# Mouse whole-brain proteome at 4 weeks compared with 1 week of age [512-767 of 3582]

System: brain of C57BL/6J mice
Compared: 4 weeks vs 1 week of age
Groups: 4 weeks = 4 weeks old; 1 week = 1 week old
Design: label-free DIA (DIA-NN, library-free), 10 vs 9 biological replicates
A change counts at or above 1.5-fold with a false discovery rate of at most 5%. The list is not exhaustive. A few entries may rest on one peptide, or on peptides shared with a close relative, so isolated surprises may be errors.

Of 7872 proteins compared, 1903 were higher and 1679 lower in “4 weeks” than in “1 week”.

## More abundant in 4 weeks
gene name	protein	factor	replicates agreeing	q
Casp8	Caspase-8	4.2x	4/4	8e-08
Ncapd3	Condensin-2 complex subunit D3	4.2x	5/5	0.001
Jph3	Junctophilin-3	4.2x	10/10	7e-14
Tinagl1	Tubulointerstitial nephritis antigen-like	4.1x	10/10	2e-06
Lpcat4	Lysophospholipid acyltransferase LPCAT4	4.1x	10/10	6e-16
Smc2	Structural maintenance of chromosomes protein 2	4.1x	10/10	3e-13
Atp2b2	Plasma membrane calcium-transporting ATPase 2	4.1x	10/10	1e-14
Ugt1a6	UDP-glucuronosyltransferase 1A6	4x	3/3	0.002
Map7	Ensconsin	4x	10/10	5e-11
S100a5	Protein S100-A5	4x	7/7	0.0004
Snap25	Synaptosomal-associated protein 25	4x	10/10	9e-18
Mgll	Monoglyceride lipase	4x	10/10	4e-14
Atp6v0c	V-type proton ATPase 16 kDa proteolipid subunit c	4x	10/10	9e-13
Dlgap3	Disks large-associated protein 3	4x	10/10	6e-14
Clmn	Calmin	4x	10/10	6e-09
Cdk18	Cyclin-dependent kinase 18	4x	10/10	3e-06
Me3	NADP-dependent malic enzyme, mitochondrial	4x	10/10	1e-14
Nefm	Neurofilament medium polypeptide	4x	10/10	2e-10
Serinc5	Serine incorporator 5	4x	10/10	2e-09
Sec14l2	SEC14-like protein 2	4x	10/10	3e-16
Ndufa1	NADH dehydrogenase [ubiquinone] 1 alpha subcomplex subunit 1	4x	10/10	5e-13
Cgn	Cingulin	4x	2/2	0.03
Sptbn2	Spectrin beta chain	3.9x	10/10	3e-16
Deptor	DEP domain-containing mTOR-interacting protein	3.9x	10/10	5e-08
Cox7c	Cytochrome c oxidase subunit 7C, mitochondrial	3.9x	10/10	5e-10
Syt1	Synaptotagmin-1	3.9x	10/10	2e-14
Ldhb	L-lactate dehydrogenase B chain	3.9x	10/10	3e-18
Cend1	Cell cycle exit and neuronal differentiation protein 1	3.9x	10/10	2e-10
Igsf8	Immunoglobulin superfamily member 8	3.9x	10/10	3e-15
Grid2	Glutamate receptor ionotropic, delta-2	3.9x	10/10	9e-12
Bsn	Protein bassoon	3.9x	10/10	1e-14
Gabra1	Gamma-aminobutyric acid receptor subunit alpha-1	3.9x	10/10	2e-15
Ahcyl1	S-adenosylhomocysteine hydrolase-like protein 1	3.9x	10/10	3e-16
Shank3	SH3 and multiple ankyrin repeat domains protein 3	3.9x	10/10	2e-12
Aldoa	Fructose-bisphosphate aldolase A	3.9x	10/10	9e-18
Cibar2	CBY1-interacting BAR domain-containing protein 2	3.9x	10/10	1e-14
Sdr39u1	Epimerase family protein SDR39U1	3.8x	10/10	7e-14
Myh14	Myosin-14	3.8x	10/10	5e-14
Gpr37	Prosaposin receptor GPR37	3.8x	10/10	3e-10
Hibadh	3-hydroxyisobutyrate dehydrogenase, mitochondrial	3.8x	10/10	5e-15
Hepacam	Hepatic and glial cell adhesion molecule	3.8x	10/10	4e-14
Gsta4	Glutathione S-transferase A4	3.8x	10/10	4e-15
Sfxn5	Sideroflexin-5	3.8x	10/10	6e-14
Mlc1	Membrane protein MLC1	3.8x	10/10	4e-12
Actn1	Alpha-actinin-1	3.8x	10/10	8e-15
Pip4k2c	Phosphatidylinositol 5-phosphate 4-kinase type-2 gamma	3.8x	10/10	1e-14
Pde4a	3',5'-cyclic-AMP phosphodiesterase 4A	3.8x	10/10	3e-09
Pcp4l1	Purkinje cell protein 4-like protein 1	3.8x	10/10	4e-10
Dgkg	Diacylglycerol kinase gamma	3.8x	10/10	8e-13
Cd81	CD81 antigen	3.8x	10/10	3e-12
Sh3bgrl2	SH3 domain-binding glutamic acid-rich-like protein 2	3.8x	10/10	6e-16
Slc12a1	Solute carrier family 12 member 1	3.8x	10/10	2e-11
Itgam	Integrin alpha-M	3.8x	10/10	6e-05
Cd34	Hematopoietic progenitor cell antigen CD34	3.7x	10/10	4e-07
Hagh	Hydroxyacylglutathione hydrolase, mitochondrial	3.7x	10/10	8e-18
Atp1b1	Sodium/potassium-transporting ATPase subunit beta-1	3.7x	10/10	1e-17
Abat	4-aminobutyrate aminotransferase, mitochondrial	3.7x	10/10	3e-14
Znf365	Protein ZNF365	3.7x	10/10	1e-07
Tmem266	Transmembrane protein 266	3.7x	10/10	8e-07
Idh3b	Isocitrate dehydrogenase	3.7x	10/10	3e-19
Fuom	Fucose mutarotase	3.7x	10/10	4e-14
P2ry12	P2Y purinoceptor 12	3.7x	10/10	9e-08
Idh3a	Isocitrate dehydrogenase [NAD] subunit alpha, mitochondrial	3.7x	10/10	5e-19
Ttc7b	Tetratricopeptide repeat protein 7B	3.7x	10/10	2e-15
Ahnak2	AHNAK nucleoprotein 2	3.7x	9/9	0.0004
Ablim2	Actin-binding LIM protein 2	3.7x	10/10	3e-16
Lin7a	Protein lin-7 homolog A	3.6x	10/10	6e-15
Calcoco1	Calcium-binding and coiled-coil domain-containing protein 1	3.6x	10/10	4e-14
Slc6a5	Sodium- and chloride-dependent glycine transporter 2	3.6x	10/10	0.0002
Pcp4	Calmodulin regulator protein PCP4	3.6x	10/10	2e-12
Aqp4	Aquaporin-4	3.6x	10/10	5e-11
Gabrb2	Gamma-aminobutyric acid receptor subunit beta-2	3.6x	10/10	1e-13
Nfasc	Neurofascin	3.6x	10/10	1e-17
Baiap2	BAR/IMD domain-containing adapter protein 2	3.6x	10/10	5e-14
Gk	Glycerol kinase	3.6x	10/10	3e-18
Kcnc2	Voltage-gated potassium channel KCNC2	3.6x	10/10	3e-12
Mal2	Protein MAL2	3.6x	9/9	4e-11
Gls	Glutaminase kidney isoform, mitochondrial	3.6x	10/10	4e-18
Hcn2	Potassium/sodium hyperpolarization-activated cyclic nucleotide-gated channel 2	3.6x	10/10	2e-13
Adam23	Disintegrin and metalloproteinase domain-containing protein 23	3.6x	10/10	6e-14
Ppip5k1	Inositol hexakisphosphate and diphosphoinositol-pentakisphosphate kinase 1	3.6x	10/10	2e-06
Calb1	Calbindin	3.6x	10/10	8e-07
Stxbp5l	Syntaxin-binding protein 5-like	3.6x	10/10	2e-15
Kiaa0513	Uncharacterized protein KIAA0513	3.6x	10/10	3e-14
Slc7a10	Asc-type amino acid transporter 1	3.6x	10/10	7e-11
Slc8a2	Sodium/calcium exchanger 2	3.5x	10/10	3e-15
Cacna1a	Voltage-dependent P/Q-type calcium channel subunit alpha-1A	3.5x	10/10	2e-14
Rmdn3	Regulator of microtubule dynamics protein 3	3.5x	10/10	1e-11
Stk38l	Serine/threonine-protein kinase 38-like	3.5x	10/10	1e-11
Adam22	Disintegrin and metalloproteinase domain-containing protein 22	3.5x	10/10	8e-17
Ntaq1	Protein N-terminal glutamine amidohydrolase	3.5x	10/10	1e-09
Dlat	Dihydrolipoyllysine-residue acetyltransferase component of pyruvate dehydrogenase complex, mitochondrial	3.5x	10/10	1e-19
Efhd2	EF-hand domain-containing protein D2	3.5x	10/10	2e-14
Fetub	Fetuin-B	3.5x	5/5	0.009
Pptc7	Protein phosphatase PTC7 homolog	3.5x	10/10	4e-15
Dlg4	Disks large homolog 4	3.5x	10/10	7e-14
Actn2	Alpha-actinin-2	3.5x	10/10	2e-09
Cadps2	Calcium-dependent secretion activator 2	3.5x	10/10	5e-11
Rhpn2	Rhophilin-2	3.5x	6/6	0.0008
Mpv17l	Mpv17-like protein	3.5x	7/7	1e-05
Syngap1	Ras/Rap GTPase-activating protein SynGAP	3.5x	10/10	5e-13
Shank1	SH3 and multiple ankyrin repeat domains protein 1	3.5x	10/10	1e-16
Idh3g	Isocitrate dehydrogenase [NAD] subunit gamma 1, mitochondrial	3.5x	10/10	1e-19
Slc4a4	Electrogenic sodium bicarbonate cotransporter 1	3.5x	10/10	2e-12
Dusp15	Dual specificity protein phosphatase 15	3.5x	10/10	3e-07
Emb	Embigin	3.4x	10/10	5e-14
Hspb1	Heat shock protein beta-1	3.4x	10/10	4e-10
Atp6v1g2	V-type proton ATPase subunit G 2	3.4x	10/10	9e-07
Spry3	Protein sprouty homolog 3	3.4x	10/10	6e-05
Mt2	Metallothionein-2	3.4x	10/10	3e-10
Coq9	Ubiquinone biosynthesis protein COQ9, mitochondrial	3.4x	10/10	9e-16
Atpaf1	ATP synthase mitochondrial F1 complex assembly factor 1	3.4x	10/10	4e-12
Tmem143	Transmembrane protein 143	3.4x	10/10	2e-12
Hspa4l	Heat shock 70 kDa protein 4L	3.4x	10/10	9e-17
Lamp5	Lysosome-associated membrane glycoprotein 5	3.4x	10/10	3e-08
Cyb5r1	NADH-cytochrome b5 reductase 1	3.4x	10/10	2e-15
Frmpd3	FERM and PDZ domain-containing 3	3.4x	10/10	9e-06
Dbndd2	Dysbindin domain-containing protein 2	3.4x	10/10	3e-12
Slc6a17	Sodium-dependent neutral amino acid transporter SLC6A17	3.4x	10/10	9e-15
Rab3a	Ras-related protein Rab-3A	3.4x	10/10	1e-15
Sncb	Beta-synuclein	3.4x	10/10	2e-15
Got2	Aspartate aminotransferase, mitochondrial	3.4x	10/10	7e-19
Lysmd2	LysM and putative peptidoglycan-binding domain-containing protein 2	3.4x	10/10	6e-08
Clybl	Citramalyl-CoA lyase, mitochondrial	3.4x	10/10	2e-15
Gabra4	Gamma-aminobutyric acid receptor subunit alpha-4	3.4x	10/10	2e-11
Coq6	Ubiquinone biosynthesis monooxygenase COQ6, mitochondrial	3.4x	10/10	4e-14
Sucla2	Succinate--CoA ligase [ADP-forming] subunit beta, mitochondrial	3.3x	10/10	5e-18
Ggact	Gamma-glutamylaminecyclotransferase	3.3x	10/10	7e-11

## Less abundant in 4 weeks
gene	protein	factor	replicates agreeing	q
Serpina1c	Alpha-1-antitrypsin 1-3	2.7x	8/8	2e-06
Itih2	Inter-alpha-trypsin inhibitor heavy chain H2	2.7x	4/4	3e-05
Isoc1	Isochorismatase domain-containing protein 1	2.7x	10/10	2e-13
Tex10	Testis-expressed protein 10	2.7x	10/10	3e-11
Serpina1d	Alpha-1-antitrypsin 1-4	2.7x	10/10	5e-07
Man1a1	Mannosyl-oligosaccharide 1,2-alpha-mannosidase IA	2.7x	3/3	0.005
Tenm2	Teneurin-2	2.7x	10/10	1e-10
Tfdp1	Transcription factor Dp-1	2.7x	6/6	1e-05
Edem2	ER degradation-enhancing alpha-mannosidase-like protein 2	2.7x	4/4	2e-06
Zfp606	Zinc finger protein 606	2.7x	4/4	0.002
Ascc3	Activating signal cointegrator 1 complex subunit 3	2.7x	9/9	2e-08
Snx16	Sorting nexin-16	2.7x	10/10	2e-14
Alb	Albumin	2.6x	10/10	8e-07
Pde4dip	Myomegalin	2.6x	4/4	0.0005
Gm10033	Predicted gene 10033	2.6x	8/8	0.0005
Kifc3	Kinesin-like protein KIFC3	2.6x	2/2	0.0007
Fat3	Protocadherin Fat 3	2.6x	9/9	1e-08
Rlbp1	Retinaldehyde-binding protein 1	2.6x	10/10	8e-12
Gramd1a	Protein Aster-A	2.6x	10/10	4e-08
Sez6	Seizure protein 6	2.6x	10/10	2e-09
Fdps	Farnesyl pyrophosphate synthase	2.6x	10/10	1e-13
Prr3	Proline-rich protein 3	2.6x	10/10	9e-13
Mgat1	Alpha-1,3-mannosyl-glycoprotein 2-beta-N-acetylglucosaminyltransferase	2.6x	2/2	0.002
Tnc	Tenascin	2.6x	10/10	2e-12
Pdcl3	Phosducin-like protein 3	2.6x	10/10	5e-09
Hnrnpa1	Heterogeneous nuclear ribonucleoprotein A1	2.6x	10/10	2e-15
Ptma	Prothymosin alpha	2.6x	10/10	9e-10
Mdk	Midkine	2.6x	9/9	2e-10
Usp22	Ubiquitin carboxyl-terminal hydrolase 22	2.6x	7/7	6e-08
Myo16	Unconventional myosin-XVI	2.6x	6/6	2e-05
Colgalt1	Procollagen galactosyltransferase 1	2.6x	10/10	9e-08
Lonp2	Lon protease homolog 2, peroxisomal	2.6x	8/9	0.0007
Nucb2	Nucleobindin-2	2.6x	10/10	1e-10
Med12	Mediator of RNA polymerase II transcription subunit 12	2.6x	6/6	4e-06
Bag1	BAG family molecular chaperone regulator 1	2.6x	10/10	9e-12
Ctc1	CST complex subunit CTC1	2.6x	9/10	2e-05
Csk	Tyrosine-protein kinase CSK	2.6x	10/10	4e-14
Banf1	Barrier-to-autointegration factor	2.6x	10/10	6e-06
Fkbp9	Peptidyl-prolyl cis-trans isomerase FKBP9	2.6x	5/5	0.0001
Heatr1	HEAT repeat-containing protein 1	2.6x	8/8	1e-07
Dclk1	Serine/threonine-protein kinase DCLK1	2.6x	10/10	7e-11
Gpsm2	G-protein-signaling modulator 2	2.6x	5/5	4e-06
Ppp1r14c	Protein phosphatase 1 regulatory subunit 14C	2.6x	10/10	9e-11
Slc30a7	Zinc transporter 7	2.6x	7/7	5e-07
Pcdh17	Protocadherin 17	2.6x	10/10	7e-11
Gtf2a2	Transcription initiation factor IIA subunit 2	2.6x	8/8	1e-07
Atrx	Transcriptional regulator ATRX	2.6x	10/10	4e-13
Rpf2	Ribosome production factor 2 homolog	2.6x	9/9	5e-07
Slc27a3	Long-chain fatty acid transport protein 3	2.6x	10/10	1e-06
Gpsm1	G-protein-signaling modulator 1	2.5x	10/10	2e-13
Hspa14	Heat shock 70 kDa protein 14	2.5x	10/10	7e-13
Ddx21	Nucleolar RNA helicase 2	2.5x	10/10	8e-10
Rnaset2a/Rnaset2b	Ribonuclease T2-A	2.5x	10/10	3e-07
Klhl26	Kelch-like protein 26	2.5x	9/9	8e-10
Tspyl5	Testis-specific Y-encoded-like protein 5	2.5x	9/9	2e-07
Serpine2	Glia-derived nexin	2.5x	10/10	2e-13
Polb	DNA polymerase beta	2.5x	10/10	5e-05
Ntan1	Protein N-terminal asparagine amidohydrolase	2.5x	5/5	5e-06
Znf593	Zinc finger protein 593	2.5x	6/6	0.0005
Adgre4	Adhesion G protein-coupled receptor E4	2.5x	6/7	0.03
Bzw1	eIF5-mimic protein 2	2.5x	10/10	4e-15
Dpysl5	Dihydropyrimidinase-related protein 5	2.5x	10/10	8e-14
Mrto4	mRNA turnover protein 4 homolog	2.5x	10/10	3e-12
Patz1	POZ (BTB) and AT hook-containing zinc finger 1	2.5x	4/4	0.0003
Bax	Apoptosis regulator BAX	2.5x	10/10	1e-13
Far1	Fatty acyl-CoA reductase 1	2.5x	10/10	1e-12
Rps6kb2	Ribosomal protein S6 kinase beta-2	2.5x	4/5	0.02
Tmem231	Transmembrane protein 231	2.5x	2/2	0.008
Myt1l	Myelin transcription factor 1-like protein	2.5x	8/8	3e-09
Psme2	Proteasome activator complex subunit 2	2.5x	10/10	3e-13
Pcdh8	Protocadherin-8	2.5x	9/9	3e-05
Nrxn2	Neurexin-2	2.5x	10/10	1e-14
Med23	Mediator of RNA polymerase II transcription subunit 23	2.5x	9/9	6e-06
Prmt1	Protein arginine N-methyltransferase 1	2.5x	10/10	2e-11
Fam76b	Protein FAM76B	2.5x	7/8	0.002
Aarsd1	Alanyl-tRNA editing protein Aarsd1	2.5x	10/10	1e-14
Smarcd3	SWI/SNF-related matrix-associated actin-dependent regulator of chromatin subfamily D member 3	2.5x	10/10	3e-09
Tma7	Translation machinery-associated protein 7	2.5x	10/10	8e-11
Grin3a	Glutamate receptor ionotropic, NMDA 3A	2.5x	10/10	5e-07
Sox2	Transcription factor SOX-2	2.5x	5/5	3e-06
F13a1	Coagulation factor XIII A chain	2.5x	10/10	6e-08
Rbm4	RNA-binding protein 4	2.5x	10/10	1e-11
Nfib	Nuclear factor 1 B-type	2.5x	10/10	1e-06
Fchsd2	F-BAR and double SH3 domains protein 2	2.5x	10/10	1e-11
2410002F23Rik	RIKEN cDNA 2410002F23 gene	2.5x	10/10	3e-07
Snx29	Sorting nexin-29	2.5x	2/2	6e-05
Ephb4	Ephrin type-B receptor 4	2.5x	10/10	3e-08
Ssbp2	Single-stranded DNA-binding protein 2	2.5x	9/9	7e-09
Rbm19	Probable RNA-binding protein 19	2.5x	10/10	9e-09
Atf7ip	Activating transcription factor 7-interacting protein 1	2.4x	5/5	1e-05
Marchf6	E3 ubiquitin-protein ligase MARCHF6	2.4x	8/8	0.01
Fkbp10	Peptidyl-prolyl cis-trans isomerase FKBP10	2.4x	3/3	7e-07
Ten1	CST complex subunit TEN1	2.4x	8/8	4e-09
Polr2j	DNA-directed RNA polymerase II subunit RPB11	2.4x	8/8	3e-07
Nsg2	Neuronal vesicle trafficking-associated protein 2	2.4x	10/10	6e-09
Znf609	Zinc finger protein 609	2.4x	2/2	0.0007
Exosc8	Exosome complex component RRP43	2.4x	8/8	0.0006
Ctsc	Dipeptidyl peptidase 1	2.4x	9/9	1e-05
Stard3nl	STARD3 N-terminal-like protein	2.4x	10/10	5e-11
Gdpd2	Glycerophosphoinositol inositolphosphodiesterase GDPD2	2.4x	4/4	5e-05
Brox	BRO1 domain-containing protein BROX	2.4x	10/10	5e-15
Fabp5	Fatty acid-binding protein 5	2.4x	10/10	1e-16
Epha5	Ephrin type-A receptor 5	2.4x	10/10	1e-09
Wdr43	WD repeat-containing protein 43	2.4x	5/5	1e-05
Efnb3	Ephrin-B3	2.4x	10/10	3e-09
5430403G16Rik	Predicted gene, 35315	2.4x	7/7	0.0005
Nenf	Neudesin	2.4x	10/10	3e-14
Sdc3	Syndecan-3	2.4x	10/10	5e-10
Dhx29	ATP-dependent RNA helicase DHX29	2.4x	10/10	9e-14
Fen1	Flap endonuclease 1	2.4x	10/10	8e-06
Rab40c	Ras-related protein Rab-40C	2.4x	6/6	0.001
Mapt	Microtubule-associated protein tau	2.4x	10/10	4e-10
Nyap1	Neuronal tyrosine-phosphorylated phosphoinositide-3-kinase adapter 1	2.4x	8/8	1e-06
Entpd6	Ectonucleoside triphosphate diphosphohydrolase 6	2.4x	4/4	5e-06
Dok7	Protein Dok-7	2.4x	9/9	2e-07
Golm2	Protein GOLM2	2.4x	10/10	4e-12
Selenoh	Selenoprotein H	2.4x	2/2	1e-05
Smurf1	E3 ubiquitin-protein ligase SMURF1	2.4x	7/7	0.0003
Atxn7l3b	Ataxin-7-like protein 3B	2.4x	10/10	1e-06
Sqle	Squalene monooxygenase	2.4x	6/6	2e-06
Scn7a	Sodium channel protein type 7 subunit alpha	2.4x	7/7	0.01
Nsdhl	Sterol-4-alpha-carboxylate 3-dehydrogenase, decarboxylating	2.4x	10/10	1e-11
Cep170	Centrosomal protein of 170 kDa	2.4x	10/10	6e-17
Robo1	Roundabout homolog 1	2.4x	10/10	3e-07
Cad	Multifunctional protein CAD	2.4x	10/10	3e-15
Impdh1	Inosine-5'-monophosphate dehydrogenase 1	2.4x	10/10	5e-09
Sh3pxd2b	SH3 and PX domain-containing protein 2B	2.4x	8/8	1e-09
Tbca	Tubulin-specific chaperone A	2.4x	10/10	9e-15